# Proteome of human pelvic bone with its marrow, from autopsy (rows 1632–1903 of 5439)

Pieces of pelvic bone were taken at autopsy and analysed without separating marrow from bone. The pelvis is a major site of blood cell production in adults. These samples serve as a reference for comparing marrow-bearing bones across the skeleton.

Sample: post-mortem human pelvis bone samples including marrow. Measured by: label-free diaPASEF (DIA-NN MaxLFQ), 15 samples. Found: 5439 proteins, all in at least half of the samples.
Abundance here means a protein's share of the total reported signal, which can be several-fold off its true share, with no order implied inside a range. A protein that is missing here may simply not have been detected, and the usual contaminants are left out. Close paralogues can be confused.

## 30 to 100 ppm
symbol,description
AASDHPPT,L-aminoadipate-semialdehyde dehydrogenase-phosphopantetheinyl transferase
ABCD3,ATP-binding cassette sub-family D member 3
ABCE1,ATP-binding cassette sub-family E member 1
ABHD10,"Palmitoyl-protein thioesterase ABHD10, mitochondrial"
ACAP1,"Arf-GAP with coiled-coil, ANK repeat and PH domain-containing protein 1"
ACAT2,"Acetyl-CoA acetyltransferase, cytosolic"
ACIN1,Apoptotic chromatin condensation inducer in the nucleus
ACSL3,Fatty acid CoA ligase Acsl3
ADAM10,Disintegrin and metalloproteinase domain-containing protein 10
AGL,Glycogen debranching enzyme
AGO2,Protein argonaute-2
AGTRAP,Type-1 angiotensin II receptor-associated protein
AHSA1,Activator of 90 kDa heat shock protein ATPase homolog 1
AIF1,Allograft inflammatory factor 1
AIMP1,Aminoacyl tRNA synthase complex-interacting multifunctional protein 1
AKAP17A,A-kinase anchor protein 17A
AKR7A2,Aflatoxin B1 aldehyde reductase member 2
ALDOC,Fructose-bisphosphate aldolase C
ALOX5,Polyunsaturated fatty acid 5-lipoxygenase
ANK2,Ankyrin-2
ANP32E,Acidic leucine-rich nuclear phosphoprotein 32 family member E
AP3D1,AP-3 complex subunit delta-1
AP3M1,AP-3 complex subunit mu-1
APOA4,Apolipoprotein A-IV
APOC1,Apolipoprotein C-I
ARHGAP25,Rho GTPase-activating protein 25
ARHGAP4,Rho GTPase-activating protein 4
ARHGEF6,Rho guanine nucleotide exchange factor 6
ARR3,Arrestin-C
ARRB1,Beta-arrestin-1
ARSB,Arylsulfatase B
ATP6V1F,V-type proton ATPase subunit F
ATP8A1,Phospholipid-transporting ATPase IA
BAG6,Large proline-rich protein BAG6
BCAP31,B-cell receptor-associated protein 31
BLOC1S2,Biogenesis of lysosome-related organelles complex 1 subunit 2
BZW1,eIF5-mimic protein 2
BZW2,eIF5-mimic protein 1
C1QC,Complement C1q subcomponent subunit C
C1S,Complement C1s subcomponent
CARHSP1,Calcium-regulated heat-stable protein 1
CASP1,Caspase-1
CCDC15,Coiled-coil domain-containing protein 15
CCDC22,Coiled-coil domain-containing protein 22
CCT6B,T-complex protein 1 subunit zeta-2
CD44,CD44 antigen
CDC42BPA,Serine/threonine-protein kinase MRCK alpha
CHD4,Chromodomain-helicase-DNA-binding protein 4
CHMP6,Charged multivesicular body protein 6
CIRBP,Cold-inducible RNA-binding protein
CKAP5,Cytoskeleton-associated protein 5
CLEC3B,Tetranectin
CLEC4G,C-type lectin domain family 4 member G
CMBL,Carboxymethylenebutenolidase homolog
CNPY3,Protein canopy homolog 3
COMMD2,COMM domain-containing protein 2
COMMD9,COMM domain-containing protein 9
COPS3,COP9 signalosome complex subunit 3
CPNE2,Copine-2
CPT2,"Carnitine O-palmitoyltransferase 2, mitochondrial"
CRELD2,Protein disulfide isomerase CRELD2
CSPG4,Chondroitin sulfate proteoglycan 4
CTNNBL1,Beta-catenin-like protein 1
CUTC,Copper homeostasis protein cutC homolog
CUX1,Homeobox protein cut-like 1
CYB5R4,Cytochrome b5 reductase 4
CYFIP2,Cytoplasmic FMR1-interacting protein 2
CZIB,CXXC motif containing zinc binding protein
DARS2,"Aspartate--tRNA ligase, mitochondrial"
DDX18,ATP-dependent RNA helicase DDX18
DDX46,Probable ATP-dependent RNA helicase DDX46
DERA,Deoxyribose-phosphate aldolase
DHFR,Dihydrofolate reductase
DNAJC3,DnaJ homolog subfamily C member 3
DNAJC7,DnaJ homolog subfamily C member 7
DNAJC9,DnaJ homolog subfamily C member 9
DNMT1,DNA (cytosine-5)-methyltransferase 1
DUSP23,Dual specificity protein phosphatase 23
DYNLRB1,Dynein light chain roadblock-type 1
EDC4,Enhancer of mRNA-decapping protein 4
EEFSEC,Selenocysteine-specific elongation factor
EIF5,Eukaryotic translation initiation factor 5
EIF6,Eukaryotic translation initiation factor 6
ELMO1,Engulfment and cell motility protein 1
ELOB,Elongin-B
EP300/CREBBP,Histone acetyltransferase p300
ERGIC1,Endoplasmic reticulum-Golgi intermediate compartment protein 1
ERLIN1,Erlin-1
ESRRB,Steroid hormone receptor ERR2
ESYT2,Extended synaptotagmin-2
ETFDH,"Electron transfer flavoprotein-ubiquinone oxidoreductase, mitochondrial"
EWSR1,RNA-binding protein EWS
FAM162A,Protein FAM162A
FARSA,Phenylalanine--tRNA ligase alpha subunit
FBLL1,RNA 2'-O-methyltransferase FBLL1
FBP1,"Fructose-1,6-bisphosphatase 1"
FKBP11,Peptidyl-prolyl cis-trans isomerase FKBP11
FKBP3,Peptidyl-prolyl cis-trans isomerase FKBP3
FNTA,Protein farnesyltransferase/geranylgeranyltransferase type-1 subunit alpha
GAPVD1,GTPase-activating protein and VPS9 domain-containing protein 1
GBF1,Golgi-specific brefeldin A-resistance guanine nucleotide exchange factor 1
GIMAP1,GTPase IMAP family member 1
GLG1,Golgi apparatus protein 1
GLOD4,Glyoxalase domain-containing protein 4
GLRX3,Glutaredoxin-3
GLS,"Glutaminase kidney isoform, mitochondrial"
GLUL,Glutamine synthetase
GM2A,Ganglioside GM2 activator
GP1BB,Platelet glycoprotein Ib beta chain
GP9,Platelet glycoprotein IX
GPX3,Glutathione peroxidase 3
GSTM2,Glutathione S-transferase Mu 2
GSTM3,Glutathione S-transferase Mu 3
GTPBP1,GTP-binding protein 1
GZMK,Granzyme K
HCLS1,Hematopoietic lineage cell-specific protein
HEMGN,Hemogen
HLA-H,"Putative HLA class I histocompatibility antigen, alpha chain H"
HNMT,Histamine N-methyltransferase
HSDL2,Hydroxysteroid dehydrogenase-like protein 2
HYI,Putative hydroxypyruvate isomerase
IAH1,Isoamyl acetate-hydrolyzing esterase 1 homolog
ICAM3,Intercellular adhesion molecule 3
IGBP1,Immunoglobulin-binding protein 1
IGHV2-70D,Immunoglobulin heavy variable 2-70D
IGHV3OR16-12,Immunoglobulin heavy variable 3/OR16-12 (non-functional)
ILKAP,Integrin-linked kinase-associated serine/threonine phosphatase 2C
ILVBL,2-hydroxyacyl-CoA lyase 2
IMPA1,Inositol monophosphatase 1
INA,Alpha-internexin
ITGA1,Integrin alpha-1
ITPA,Inosine triphosphate pyrophosphatase
LIMS1,LIM and senescent cell antigen-like-containing domain protein 1
LONP1,"Lon protease homolog, mitochondrial"
LRBA,Lipopolysaccharide-responsive and beige-like anchor protein
LTC4S,Leukotriene C4 synthase
MAP2K1,Dual specificity mitogen-activated protein kinase kinase 1
MARS1,"Methionine--tRNA ligase, cytoplasmic"
ME1,NADP-dependent malic enzyme
MFSD10,Major facilitator superfamily domain-containing protein 10
MICAL1,[F-actin]-monooxygenase MICAL1
MKI67,Proliferation marker protein Ki-67
MMRN1,Multimerin-1
MRPL17,Large ribosomal subunit protein bL17m
MRPL46,Large ribosomal subunit protein mL46
MRPS34,Small ribosomal subunit protein mS34
MSH3,DNA mismatch repair protein Msh3
MSH6,DNA mismatch repair protein Msh6
MSLN,Mesothelin
MTA2,Metastasis-associated protein MTA2
MYL1,"Myosin light chain 1/3, skeletal muscle isoform"
NAAA,N-acylethanolamine-hydrolyzing acid amidase
NAP1L1,Nucleosome assembly protein 1-like 1
NARS1,"Asparagine--tRNA ligase, cytoplasmic"
NAT10,RNA cytidine acetyltransferase
NCAPD2,Condensin complex subunit 1
NCSTN,Nicastrin
NDUFA6,NADH dehydrogenase [ubiquinone] 1 alpha subcomplex subunit 6
NDUFC2,NADH dehydrogenase [ubiquinone] 1 subunit C2
NDUFS8,"NADH dehydrogenase [ubiquinone] iron-sulfur protein 8, mitochondrial"
NIT2,Omega-amidase NIT2
NMNAT3,Nicotinamide/nicotinic acid mononucleotide adenylyltransferase 3
NMT1,Glycylpeptide N-tetradecanoyltransferase 1
NOP2,28S rRNA (cytosine(4447)-C(5))-methyltransferase
NPTN,Neuroplastin
NQO2,Ribosyldihydronicotinamide dehydrogenase [quinone]
NRM,Nurim
NSUN2,RNA cytosine C(5)-methyltransferase NSUN2
NUB1,NEDD8 ultimate buster 1
NUP155,Nuclear pore complex protein Nup155
NUP205,Nuclear pore complex protein Nup205
OGA,Protein O-GlcNAcase
OGT,UDP-N-acetylglucosamine--peptide N-acetylglucosaminyltransferase 110 kDa subunit
OPA1,"Dynamin-like GTPase OPA1, mitochondrial"
OSBP,Oxysterol-binding protein 1
OTULINL,Inactive ubiquitin thioesterase OTULINL
PDIA5,Protein disulfide-isomerase A5
PFAS,Phosphoribosylformylglycinamidine synthase
PIBF1,Progesterone-induced-blocking factor 1
PIK3AP1,Phosphoinositide 3-kinase adapter protein 1
PIK3CD,"Phosphatidylinositol 4,5-bisphosphate 3-kinase catalytic subunit delta isoform"
PITPNA,Phosphatidylinositol transfer protein alpha isoform
PLCG2,"1-phosphatidylinositol 4,5-bisphosphate phosphodiesterase gamma-2"
PNN,Pinin
POLA1,DNA polymerase alpha catalytic subunit
POLD1,DNA polymerase delta catalytic subunit
POLR2B,DNA-directed RNA polymerase II subunit RPB2
PPP6C,Serine/threonine-protein phosphatase 6 catalytic subunit
PRKAR2B,cAMP-dependent protein kinase type II-beta regulatory subunit
PRPF6,Pre-mRNA-processing factor 6
PRSS57,Serine protease 57
PSIP1,PC4 and SFRS1-interacting protein
PSME3,Proteasome activator complex subunit 3
PSMF1,Proteasome inhibitor PI31 subunit
PTBP2,Polypyrimidine tract-binding protein 2
PTBP3,Polypyrimidine tract-binding protein 3
PURA,Transcriptional activator protein Pur-alpha
QSOX1,Sulfhydryl oxidase 1
RAB33B,Ras-related protein Rab-33B
RAB44,Ras-related protein Rab-44
RAB8B,Ras-related protein Rab-8B
RAD23B,UV excision repair protein RAD23 homolog B
RANGAP1,Ran GTPase-activating protein 1
RASGRP2,RAS guanyl-releasing protein 2
RBBP5,Retinoblastoma-binding protein 5
RBM15B,Putative RNA-binding protein 15B
RCN1,Reticulocalbin-1
REXO2,"Oligoribonuclease, mitochondrial"
RIC8B,Chaperone Ric-8B
RNASEH2A,Ribonuclease H2 subunit A
RNASEH2C,Ribonuclease H2 subunit C
RNF123,E3 ubiquitin-protein ligase RNF123
RPA3,Replication protein A 14 kDa subunit
RPE,Ribulose-phosphate 3-epimerase
RRAGC/RRAGD,Ras-related GTP-binding protein C
RRM1,Ribonucleoside-diphosphate reductase large subunit
S100A13,Protein S100-A13
SEC23B,Protein transport protein Sec23B
SEPTIN9,Septin-9
SF3A2,Splicing factor 3A subunit 2
SF3B2,Splicing factor 3B subunit 2
SH3KBP1,SH3 domain-containing kinase-binding protein 1
SLC25A1,"Tricarboxylate transport protein, mitochondrial"
SLC25A5,ADP/ATP translocase 2
SMARCD2,SWI/SNF-related matrix-associated actin-dependent regulator of chromatin subfamily D member 2
SNRNP40,U5 small nuclear ribonucleoprotein 40 kDa protein
SNX32,Sorting nexin-32
SOD3,Extracellular superoxide dismutase [Cu-Zn]
SPCS3,Signal peptidase complex subunit 3
STAT6,Signal transducer and activator of transcription 6
STIM1,Stromal interaction molecule 1
STING1,Stimulator of interferon genes protein
STRAP,Serine-threonine kinase receptor-associated protein
SURF4,Surfeit locus protein 4
TAOK3,Serine/threonine-protein kinase TAO3
TARS3/TARS1,"Threonine--tRNA ligase 2, cytoplasmic"
TCEA1,Transcription elongation factor A protein 1
TCERG1,Transcription elongation regulator 1
TCIRG1,V-type proton ATPase 116 kDa subunit a 3
TFAM,"Transcription factor A, mitochondrial"
TM9SF2,Transmembrane 9 superfamily member 2
TM9SF4,Transmembrane 9 superfamily member 4
TMED2,Transmembrane emp24 domain-containing protein 2
TMEM63A,Mechanosensitive cation channel TMEM63A
TMT1A,Thiol S-methyltransferase TMT1A
TNNI1,"Troponin I, slow skeletal muscle"
TNNT1,"Troponin T, slow skeletal muscle"
TRAPPC5,Trafficking protein particle complex subunit 5
TRIM21,E3 ubiquitin-protein ligase TRIM21
TRIM58,E3 ubiquitin-protein ligase TRIM58
TUBB4A,Tubulin beta-4A chain
TUBG1,Tubulin gamma-1 chain
TYMP,Thymidine phosphorylase
UBA7,Ubiquitin-like modifier-activating enzyme 7
UBXN1,UBX domain-containing protein 1
UFC1,Ubiquitin-fold modifier-conjugating enzyme 1
UFD1,Ubiquitin recognition factor in ER-associated degradation protein 1
UFL1,E3 UFM1-protein ligase 1
UMPS,Uridine 5'-monophosphate synthase
UQCR10,Cytochrome b-c1 complex subunit 9
USP9X,Ubiquitin carboxyl-terminal hydrolase 9X
VAMP4,Vesicle-associated membrane protein 4
VAPA,Vesicle-associated membrane protein-associated protein A
WAS,Actin nucleation-promoting factor WAS
WDR18,WD repeat-containing protein 18
WDR76,WD repeat-containing protein 76
YKT6,Synaptobrevin homolog YKT6
YY1,Transcriptional repressor protein YY1
ZC3HAV1,Zinc finger CCCH-type antiviral protein 1
ZDBF2,DBF4-type zinc finger-containing protein 2
ZNF207,BUB3-interacting and GLEBS motif-containing protein ZNF207
ZNF22,Zinc finger protein 22